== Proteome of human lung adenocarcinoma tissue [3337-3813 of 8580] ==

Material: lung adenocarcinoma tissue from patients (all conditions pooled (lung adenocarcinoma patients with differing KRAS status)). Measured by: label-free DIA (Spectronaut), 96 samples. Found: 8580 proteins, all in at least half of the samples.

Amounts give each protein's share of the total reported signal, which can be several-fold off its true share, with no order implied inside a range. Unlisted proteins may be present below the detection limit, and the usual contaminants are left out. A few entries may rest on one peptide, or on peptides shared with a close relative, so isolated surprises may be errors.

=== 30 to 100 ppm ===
Acetyl-CoA carboxylase 2 (ACACB); Arf-GAP with coiled-coil, ANK repeat and PH domain-containing protein 2 (ACAP2); N(4)-(beta-N-acetylglucosaminyl)-L-asparaginase (AGA); AH receptor-interacting protein (AIP); A-kinase anchor protein 13 (AKAP13); Retinaldehyde dehydrogenase 3 (ALDH1A3); Chitobiosyldiphosphodolichol beta-mannosyltransferase (ALG1); AP-1 complex subunit mu-1 (AP1M1); Apolipoprotein L1 (APOL1); RNA helicase aquarius (AQR); Serine/threonine-protein kinase A-Raf (ARAF); Beta-arrestin-2 (ARRB2); Phospholipid-transporting ATPase IH (ATP11A); Phospholipid-transporting ATPase IA (ATP8A1); All-trans retinoic acid-induced differentiation factor (ATRAID); Beta-1,4-galactosyltransferase 1 (B4GALT1); Biogenesis of lysosome-related organelles complex 1 subunit 1 (BLOC1S1); BLOC-1-related complex subunit 6 (BORCS6); Complement C1q subcomponent subunit A (C1QA); Complement C1s subcomponent (C1S); Complement C2 (C2); Complement C5 (C5); Voltage-dependent calcium channel subunit alpha-2/delta-2 (CACNA2D2); Calcium/calmodulin-dependent protein kinase type II subunit gamma (CAMK2G); Peripheral plasma membrane protein CASK (CASK); Caspase-3 (CASP3); Chromobox protein homolog 7 (CBX7); Coiled-coil domain-containing protein 50 (CCDC50).
CD109 antigen (CD109); CD82 antigen (CD82); Cyclin-dependent kinase 11B (CDK11B); Complement factor I (CFI); Cytoskeleton-associated protein 5 (CKAP5); Claudin-3 (CLDN3); COX assembly mitochondrial protein 2 homolog (CMC2); UMP-CMP kinase 2, mitochondrial (CMPK2); CB1 cannabinoid receptor-interacting protein 1 (CNRIP1); COMM domain-containing protein 1 (COMMD1); COMM domain-containing protein 3 (COMMD3); Carboxypeptidase A6 (CPA6); Cellular retinoic acid-binding protein 2 (CRABP2); Protein CREG1 (CREG1); Cullin-1 (CUL1); Cytochrome b-245 chaperone 1 (CYBC1); Cytochrome P450 2S1 (CYP2S1); Cytohesin-1 (CYTH1); DDB1- and CUL4-associated factor 7 (DCAF7); Dynactin subunit 6 (DCTN6); Derlin-2 (DERL2); Exosome complex exonuclease RRP44 (DIS3); H/ACA ribonucleoprotein complex subunit DKC1 (DKC1); Dynein axonemal heavy chain 7 (DNAH7); DnaJ homolog subfamily C member 10 (DNAJC10); Axonemal dynein light intermediate polypeptide 1 (DNALI1); Dipeptidyl peptidase 9 (DPP9); Dysbindin (DTNBP1).
Enoyl-CoA hydratase domain-containing protein 3, mitochondrial (ECHDC3); ELMO domain-containing protein 2 (ELMOD2); Elongator complex protein 3 (ELP3); ER membrane protein complex subunit 8 (EMC8); Endonuclease G, mitochondrial (ENDOG); EGF domain-specific O-linked N-acetylglucosamine transferase (EOGT); Electron transfer flavoprotein-ubiquinone oxidoreductase, mitochondrial (ETFDH); Exocyst complex component 8 (EXOC8); Exosome complex component RRP46 (EXOSC5); FAS-associated factor 2 (FAF2); Protein FAM50A (FAM50A); Filamin-binding LIM protein 1 (FBLIM1); F-box only protein 2 (FBXO2); F-box only protein 3 (FBXO3); Low affinity immunoglobulin gamma Fc region receptor II-a (FCGR2A); Low affinity immunoglobulin gamma Fc region receptor II-b (FCGR2B); F-BAR domain only protein 2 (FCHO2); Squalene synthase (FDFT1); Adrenodoxin, mitochondrial (FDX1); Acyl-coenzyme A diphosphatase FITM2 (FITM2); Plasma alpha-L-fucosidase (FUCA2); Alpha-(1,6)-fucosyltransferase (FUT8); RNA-binding protein FXR1 (FXR1); Polypeptide N-acetylgalactosaminyltransferase 4 (GALNT4); Gem-associated protein 5 (GEMIN5); PDZ domain-containing protein GIPC3 (GIPC3); Guanine nucleotide-binding protein subunit beta-4 (GNB4); Glucosamine 6-phosphate N-acetyltransferase (GNPNAT1).
GPN-loop GTPase 1 (GPN1); Glutamate-rich WD repeat-containing protein 1 (GRWD1); Gasdermin-A (GSDMA); Gasdermin-E (GSDME); Transcription initiation factor IIB (GTF2B); Histidine--tRNA ligase, mitochondrial (HARS2); 5'-deoxynucleotidase HDDC2 (HDDC2); Hypoxia-inducible factor 1-alpha inhibitor (HIF1AN); Protein Hikeshi (HIKESHI); Adenosine 5'-monophosphoramidase HINT3 (HINT3); Huntingtin-interacting protein 1 (HIP1); Homeodomain-only protein (HOPX); Heat shock protein HSP 90-alpha A2 (HSP90AA2P); Heat shock 70 kDa protein 14 (HSPA14); Intercellular adhesion molecule 2 (ICAM2); Antiviral innate immune response effector IFIT1 (IFIT1); Insulin-like growth factor-binding protein 5 (IGFBP5); Immunoglobulin lambda variable 3-19 (IGLV3-19); U3 small nucleolar ribonucleoprotein protein IMP3 (IMP3); Inositol monophosphatase 2 (IMPA2); Inverted formin-2 (INF2); Interferon regulatory factor 2-binding protein 1 (IRF2BP1); Interferon regulatory factor 2-binding protein 2 (IRF2BP2); Probable E3 ubiquitin-protein ligase IRF2BPL (IRF2BPL); Interferon regulatory factor 9 (IRF9); Ubiquitin-like protein ISG15 (ISG15); T-cell immunomodulatory protein (ITFG1); Integrin beta-4 (ITGB4).
Voltage-gated potassium channel subunit beta-2 (KCNAB2); Lysine-specific demethylase 5C (KDM5C); KH domain-containing, RNA-binding, signal transduction-associated protein 3 (KHDRBS3); Kinesin light chain 1 (KLC1); Trans-3-hydroxy-L-proline dehydratase (L3HYPDH); Laminin subunit alpha-5 (LAMA5); Lipopolysaccharide-binding protein (LBP); Galectin-8 (LGALS8); Leukocyte-specific transcript 1 protein (LST1); Tyrosine-protein kinase Lyn (LYN); Melanoma-associated antigen D2 (MAGED2); m-AAA protease-interacting protein 1, mitochondrial (MAIP1); Mannosyl-oligosaccharide 1,2-alpha-mannosidase IA (MAN1A1); Dual specificity mitogen-activated protein kinase kinase 3 (MAP2K3); Dual specificity mitogen-activated protein kinase kinase 4 (MAP2K4); E3 ubiquitin-protein ligase MARCHF5 (MARCHF5); Protein max (MAX); DNA replication licensing factor MCM2 (MCM2); Calcium uniporter protein, mitochondrial (MCU); Mesoderm-specific transcript homolog protein (MEST); Mitofusin-2 (MFN2); Transport and Golgi organization protein 1 homolog (MIA3); MICOS complex subunit MIC13 (MICOS13); Protein MIX23 (MIX23); Malonyl-CoA decarboxylase, mitochondrial (MLYCD); Matrix metalloproteinase-23 (MMP23B); Mitochondrial pyruvate carrier 2 (MPC2); Large ribosomal subunit protein uL24m (MRPL24).
Large ribosomal subunit protein uL3m (MRPL3); Large ribosomal subunit protein mL39 (MRPL39); Large ribosomal subunit protein mL41 (MRPL41); Large ribosomal subunit protein mL44 (MRPL44); Large ribosomal subunit protein mL55 (MRPL55); Small ribosomal subunit protein mS22 (MRPS22); Small ribosomal subunit protein mS27 (MRPS27); Small ribosomal subunit protein uS5m (MRPS5); Mesothelin (MSLN); NADH-ubiquinone oxidoreductase chain 1 (MT-ND1); Mevalonate kinase (MVK); NGFI-A-binding protein 2 (NAB2); Alpha-N-acetylglucosaminidase (NAGLU); Gamma-soluble NSF attachment protein (NAPG); Cytoplasmic protein NCK2 (NCK2); Protein NDRG2 (NDRG2); NADH dehydrogenase [ubiquinone] 1 beta subcomplex subunit 7 (NDUFB7); NADH dehydrogenase [ubiquinone] 1 subunit C2 (NDUFC2); Neudesin (NENF); Nuclear factor 1 B-type (NFIB); Nidogen-2 (NID2); NIF3-like protein 1 (NIF3L1); Homeobox protein Nkx-2.1 (NKX2-1); NudC domain-containing protein 1 (NUDCD1); 8-oxo-dGDP phosphatase NUDT18 (NUDT18); Acyl-coenzyme A diphosphatase NUDT19 (NUDT19); Nuclear pore complex protein Nup85 (NUP85); Nuclear pore complex protein Nup98-Nup96 (NUP98).
Dynamin-like GTPase OPA1, mitochondrial (OPA1); Polyadenylate-binding protein 4-like (PABPC4L); Paladin (PALD1); mRNA (2'-O-methyladenosine-N(6)-)-methyltransferase (PCIF1); Programmed cell death protein 5 (PDCD5); Retinal rod rhodopsin-sensitive cGMP 3',5'-cyclic phosphodiesterase subunit delta (PDE6D); Peroxisomal targeting signal 1 receptor (PEX5); N-acetylmuramoyl-L-alanine amidase (PGLYRP2); GPI-anchor transamidase component PIGU (PIGU); Type 1 phosphatidylinositol 4,5-bisphosphate 4-phosphatase (PIP4P1); Plasmolipin (PLLP); DNA-directed RNA polymerases I and III subunit RPAC1 (POLR1C); Peptidyl-prolyl cis-trans isomerase G (PPIG); Serine/threonine-protein phosphatase 2A 56 kDa regulatory subunit gamma isoform (PPP2R5C); Phosphoribosyl pyrophosphate synthase-associated protein 2 (PRPSAP2); Protein PRRC2A (PRRC2A); Prostamide/prostaglandin F synthase (PRXL2B); Presenilin-1 (PSEN1); Prostaglandin F2 receptor negative regulator (PTGFRN); Receptor-type tyrosine-protein phosphatase epsilon (PTPRE); Pseudouridine-5'-phosphatase (PUDP); Peroxisomal membrane protein 2 (PXMP2); Ras-related protein Rab-23 (RAB23); Ras-related protein Rab-24 (RAB24); Ras-related protein Rab-7L1 (RAB29); Rap1 GTPase-GDP dissociation stimulator 1 (RAP1GDS1); RAS protein activator like-3 (RASAL3); RNA-binding protein 4B (RBM4B).
Recombining binding protein suppressor of hairless (RBPJ); Retinol dehydrogenase 10 (RDH10); Man(5)GlcNAc(2)-PP-dolichol translocation protein RFT1 (RFT1); Raftlin (RFTN1); GTP-binding protein Rheb (RHEB); E3 ubiquitin-protein ligase RING1 (RING1); Receptor-interacting serine/threonine-protein kinase 1 (RIPK1); Required for meiotic nuclear division protein 1 homolog (RMND1); E3 ubiquitin-protein ligase RNF126 (RNF126); RING-box protein 2 (RNF7); Ribosomal L1 domain-containing protein 1 (RSL1D1); Sciellin (SCEL); Stromal cell-derived factor 2-like protein 1 (SDF2L1); Serine dehydratase-like (SDSL); Semaphorin-4C (SEMA4C); Actin-histidine N-methyltransferase (SETD3); Delta-sarcoglycan (SGCD); Epsilon-sarcoglycan (SGCE); NAD-dependent protein deacetylase sirtuin-2 (SIRT2); Mitochondrial glutamate carrier 1 (SLC25A22); Long-chain fatty acid transport protein 3 (SLC27A3); Proton-coupled zinc antiporter SLC30A9, mitochondrial (SLC30A9); Solute carrier family 66 member 3 (SLC66A3); Mothers against decapentaplegic homolog 1 (SMAD1); Synaptosomal-associated protein 23 (SNAP23); Signal peptidase complex subunit 1 (SPCS1); Kunitz-type protease inhibitor 1 (SPINT1); Spondin-1 (SPON1).
Sequestosome-1 (SQSTM1); Starch-binding domain-containing protein 1 (STBD1); Serine/threonine-protein kinase 25 (STK25); Stathmin-2 (STMN2); Syntaxin-16 (STX16); Syntaxin-8 (STX8); Syntaxin-binding protein 1 (STXBP1); Syntaxin-binding protein 6 (STXBP6); Translational activator of cytochrome c oxidase 1 (TACO1); TATA box-binding protein-associated factor RNA polymerase I subunit A (TAF1A); Transport and Golgi organization protein 2 homolog (TANGO2); TBC1 domain family member 5 (TBC1D5); Transcription elongation factor A protein 1 (TCEA1); Testin (TES); Testis-expressed protein 264 (TEX264); Transforming growth factor beta-1 proprotein (TGFB1); Mitochondrial import inner membrane translocase subunit Tim9 (TIMM9); Transmembrane emp24 domain-containing protein 1 (TMED1); Transmembrane protein 128 (TMEM128); Transmembrane protein 160 (TMEM160); Trimethyllysine dioxygenase, mitochondrial (TMLHE); TOM1-like protein 1 (TOM1L1); TOR1AIP2; Trafficking protein particle complex subunit 6B (TRAPPC6B); Tripartite motif-containing protein 2 (TRIM2); tRNA methyltransferase 10 homolog C (TRMT10C); Transformation/transcription domain-associated protein (TRRAP); Tetratricopeptide repeat protein 9C (TTC9C).
Ubiquitin-like modifier-activating enzyme 7 (UBA7); Ubiquitin-associated protein 2-like (UBAP2L); Ubiquitin-protein ligase E3A (UBE3A); Ubiquitin-protein ligase E3C (UBE3C); Ubiquitin conjugation factor E4 A (UBE4A); Ubiquilin-2 (UBQLN2); Ubiquinol-cytochrome c reductase complex assembly factor 2 (UQCC2); Vacuolar protein sorting-associated protein 28 homolog (VPS28); Vacuolar protein sorting-associated protein 33A (VPS33A); von Willebrand factor A domain-containing protein 8 (VWA8); DNA repair protein complementing XP-C cells (XPC); Exportin-T (XPOT); Transcriptional repressor protein YY1 (YY1); Zinc finger CCCH domain-containing protein 15 (ZC3H15); DBIRD complex subunit ZNF326 (ZNF326); Centromere/kinetochore protein zw10 homolog (ZW10).

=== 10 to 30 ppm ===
L-aminoadipate-semialdehyde dehydrogenase-phosphopantetheinyl transferase (AASDHPPT); ATP-binding cassette sub-family C member 3 (ABCC3); Actin-binding LIM protein 1 (ABLIM1); Activator of basal transcription 1 (ABT1); Actin-related protein 10 (ACTR10); ADP-ribosylhydrolase ARH1 (ADPRH); Axin interactor, dorsalization-associated protein (AIDA); Angiopoietin-related protein 2 (ANGPTL2); Ankyrin-2 (ANK2); Rho guanine nucleotide exchange factor 2 (ARHGEF2); Armadillo repeat-containing X-linked protein 3 (ARMCX3); Damage-control phosphatase ARMT1 (ARMT1); Tether containing UBX domain for GLUT4 (ASPSCR1); Renin receptor (ATP6AP2); Bcl-2 homologous antagonist/killer (BAK1); Pre-mRNA-splicing factor SPF27 (BCAS2); BH3-interacting domain death agonist (BID); BMP-2-inducible protein kinase (BMP2K); Biotinidase (BTD); Leydig cell tumor 10 kDa protein homolog (C19orf53); Calcium/calmodulin-dependent protein kinase type 1 (CAMK1); Adenylyl cyclase-associated protein 2 (CAP2); Histone-arginine methyltransferase CARM1 (CARM1); F-actin-uncapping protein LRRC16A (CARMIL1); Caspase-7 (CASP7).
Chromobox protein homolog 5 (CBX5); Cyclin-dependent kinase 7 (CDK7); Threonylcarbamoyladenosine tRNA methylthiotransferase (CDKAL1); CDKN2A-interacting protein (CDKN2AIP); CDKN2AIP N-terminal-like protein (CDKN2AIPNL); Cell surface hyaluronidase CEMIP2 (CEMIP2); ATP-dependent clpX-like chaperone, mitochondrial (CLPX); CCR4-NOT transcription complex subunit 10 (CNOT10); COMM domain-containing protein 8 (COMMD8); COP9 signalosome complex subunit 5 (COPS5); COP9 signalosome complex subunit 7b (COPS7B); Coenzyme Q-binding protein COQ10 homolog B, mitochondrial (COQ10B); Heme A synthase COX15 (COX15); Copine-2 (CPNE2); Cleavage and polyadenylation specificity factor subunit 3 (CPSF3); Carnitine O-acetyltransferase (CRAT); Quinone oxidoreductase-like protein 1 (CRYZL1); CWF19-like protein 1 (CWF19L1); Cytohesin-2 (CYTH2); DDB1- and CUL4-associated factor 8 (DCAF8); DNA damage-binding protein 2 (DDB2); Defensin alpha 5 (DEFA5); Deoxyguanosine kinase, mitochondrial (DGUOK); Dehydrogenase/reductase SDR family member 4 (DHRS4); Dehydrogenase/reductase SDR family member 7B (DHRS7B).
Disks large homolog 3 (DLG3); Dematin (DMTN); Mitochondrial import inner membrane translocase subunit TIM14 (DNAJC19); Dynamin-3 (DNM3); Dedicator of cytokinesis protein 11 (DOCK11); Zinc finger protein ubi-d4 (DPF2); Developmentally-regulated GTP-binding protein 1 (DRG1); Cytoplasmic dynein 1 light intermediate chain 1 (DYNC1LI1); Probable rRNA-processing protein EBP2 (EBNA1BP2); Extracellular matrix protein 1 (ECM1); Zinc phosphodiesterase ELAC protein 2 (ELAC2); Protein FAM83H (FAM83H); FHF complex subunit HOOK interacting protein 2A (FHIP2A); Peptidyl-prolyl cis-trans isomerase FKBP8 (FKBP8); Formin-binding protein 1 (FNBP1); FERM domain-containing protein 8 (FRMD8); Alpha-ketoglutarate-dependent dioxygenase FTO (FTO); Phospholemman (FXYD1); GA-binding protein subunit beta-2 (GABPB2); Transcriptional repressor p66-alpha (GATAD2A); Glutamine amidotransferase-like class 1 domain-containing protein 1 (GATD1); Glycine amidinotransferase, mitochondrial (GATM); ADP-ribosylation factor-binding protein GGA3 (GGA3); GTPase IMAP family member 8 (GIMAP8); Protein GOLM2 (GOLM2).
GRB2-related adapter protein 2 (GRAP2); Eukaryotic peptide chain release factor GTP-binding subunit ERF3B (GSPT2); Holocytochrome c-type synthase (HCCS); Host cell factor 2 (HCFC2); Haloacid dehalogenase-like hydrolase domain-containing protein 2 (HDHD2); E3 ubiquitin-protein ligase HECTD3 (HECTD3); Huntingtin (HTT); Immunoglobulin-binding protein 1 (IGBP1); Immunoglobulin heavy variable 2-26 (IGHV2-26); Immunoglobulin lambda variable 9-49 (IGLV9-49); Iron-sulfur cluster assembly 2 homolog, mitochondrial (ISCA2); Inositol-tetrakisphosphate 1-kinase (ITPK1); Protein jagunal homolog 1 (JAGN1); Jupiter microtubule associated homolog 1 (JPT1); KN motif and ankyrin repeat domain-containing protein 3 (KANK3); Histone acetyltransferase KAT8 (KAT8); Voltage-gated potassium channel subunit beta-1 (KCNAB1); Sickle tail protein homolog (KIAA1217); Kinesin-like protein KIF1C (KIF1C); Kinesin-like protein KIF23 (KIF23); Ragulator complex protein LAMTOR5 (LAMTOR5); Lipid droplet-associated hydrolase (LDAH); Phospholysine phosphohistidine inorganic pyrophosphate phosphatase (LHPP); Leucine-rich repeat flightless-interacting protein 1 (LRRFIP1); Leucine-rich repeat flightless-interacting protein 2 (LRRFIP2).
Alpha-mannosidase 2 (MAN2A1); Microtubule-associated protein 2 (MAP2); Mitogen-activated protein kinase kinase kinase 20 (MAP3K20); Serine/threonine-protein kinase MARK2 (MARK2); Methylmalonyl-CoA epimerase, mitochondrial (MCEE); Chromatin modification-related protein MEAF6 (MEAF6); N(6)-adenosine-methyltransferase catalytic subunit METTL3 (METTL3); MOB-like protein phocein (MOB4); Small ribosomal subunit protein mS40 (MRPS18B); Methionine-R-sulfoxide reductase B3 (MSRB3); Protein misato homolog 1 (MSTO1); Phosphatidylinositol-3-phosphate phosphatase MTMR1 (MTMR1); Mucin-5B (MUC5B); MYO18A; Unconventional myosin-Va (MYO5A); Unconventional myosin-IXb (MYO9B); Glutamine-dependent NAD(+) synthetase (NADSYN1); NBAS subunit of NRZ tethering complex (NBAS); Nuclear cap-binding protein subunit 3 (NCBP3); Nck-associated protein 1-like (NCKAP1L); Negative elongation factor B (NELFB); NF-kappa-B inhibitor alpha (NFKBIA); Nucleolar protein 3 (NOL3); NEDD8 ultimate buster 1 (NUB1); Uridine diphosphate glucose pyrophosphatase NUDT14 (NUDT14).
Protein numb homolog (NUMB); Nuclear pore complex protein Nup205 (NUP205); Nucleoporin p58/p45 (NUP58); Opioid growth factor receptor (OGFR); UDP-N-acetylglucosamine--peptide N-acetylglucosaminyltransferase 110 kDa subunit (OGT); Olfactomedin-like protein 3 (OLFML3); tRNA N6-adenosine threonylcarbamoyltransferase (OSGEP); Serine/threonine-protein kinase PAK 4 (PAK4); Protein mono-ADP-ribosyltransferase PARP9 (PARP9); Procollagen C-endopeptidase enhancer 1 (PCOLCE); Prenylcysteine oxidase 1-like (PCYOX1L); Phosducin-like protein (PDCL); Gastricsin (PGC); Phosphorylase b kinase regulatory subunit beta (PHKB); Pleckstrin homology-like domain family A member 2 (PHLDA2); GPI-anchor transamidase component PIGT (PIGT); Phosphatidylinositol 3-kinase catalytic subunit type 3 (PIK3C3); Cytosolic phospholipase A2 (PLA2G4A); Pleckstrin homology domain-containing family F member 2 (PLEKHF2); Perilipin-2 (PLIN2); Phospholipid scramblase 1 (PLSCR1); Protein O-glucosyltransferase 3 (POGLUT3); Serum paraoxonase/arylesterase 1 (PON1); Ribonuclease P protein subunit p20 (POP7); Platelet basic protein (PPBP).
RelA-associated inhibitor (PPP1R13L); Nuclear inhibitor of protein phosphatase 1 (PPP1R8); Serine/threonine-protein phosphatase 2A catalytic subunit alpha isoform (PPP2CA); Serine/threonine-protein phosphatase 4 regulatory subunit 2 (PPP4R2); Serine/threonine-protein phosphatase 6 regulatory subunit 1 (PPP6R1); Prostaglandin E synthase (PTGES); RAF proto-oncogene serine/threonine-protein kinase (RAF1); RNA-binding protein 5 (RBM5); RNA-binding motif, single-stranded-interacting protein 2 (RBMS2); Replication factor C subunit 5 (RFC5); RILP-like protein 1 (RILPL1); Ribonuclease pancreatic (RNASE1); Ribonuclease H2 subunit A (RNASEH2A); E3 ubiquitin-protein ligase RNF181 (RNF181); mRNA cap guanine-N(7) methyltransferase (RNMT); U4/U6.U5 tri-snRNP-associated protein 1 (SART1); Succinate dehydrogenase [ubiquinone] cytochrome b small subunit, mitochondrial (SDHD); Selenoprotein F (SELENOF); Selenoprotein S (SELENOS); Sideroflexin-2 (SFXN2); Solute carrier family 12 member 2 (SLC12A2); Solute carrier family 15 member 3 (SLC15A3); Long-chain fatty acid transport protein 2 (SLC27A2); Solute carrier family 2, facilitated glucose transporter member 3 (SLC2A3); Zinc transporter 7 (SLC30A7).
Acetyl-coenzyme A transporter 1 (SLC33A1); UDP-galactose translocator (SLC35A2); Equilibrative nucleobase transporter 1 (SLC43A3); Essential MCU regulator, mitochondrial (SMDT1); U4/U6.U5 small nuclear ribonucleoprotein 27 kDa protein (SNRNP27); STARD3 N-terminal-like protein (STARD3NL); StAR-related lipid transfer protein 7, mitochondrial (STARD7); Signal transducer and activator of transcription 4 (STAT4); Serine/threonine-protein kinase 4 (STK4); Sulfotransferase 2B1 (SULT2B1); Transcription elongation factor SPT6 (SUPT6H); Tyrosine-protein kinase SYK (SYK); Transforming acidic coiled-coil-containing protein 1 (TACC1); TBC1 domain family member 23 (TBC1D23); Serine/threonine-protein kinase TBK1 (TBK1); Mitochondrial import inner membrane translocase subunit Tim29 (TIMM29); Talin-2 (TLN2); Tropomodulin-2 (TMOD2); Thioredoxin-related transmembrane protein 2 (TMX2); Torsin-1A (TOR1A); Short transient receptor potential channel 4 (TRPC4); Tumor susceptibility gene 101 protein (TSG101); Ubiquitin carboxyl-terminal hydrolase isozyme L1 (UCHL1); Uridine-cytidine kinase 1 (UCK1); Ubiquitin carboxyl-terminal hydrolase 15 (USP15).
Protein UXT (UXT); Vesicle-associated membrane protein 7 (VAMP7); Vacuolar protein sorting-associated protein 33B (VPS33B); WD repeat-containing protein 26 (WDR26); WD repeat-containing protein 37 (WDR37); WD repeat domain phosphoinositide-interacting protein 2 (WIPI2); ATPase WRNIP1 (WRNIP1); Protein YIPF3 (YIPF3); Zinc finger protein 512 (ZNF512).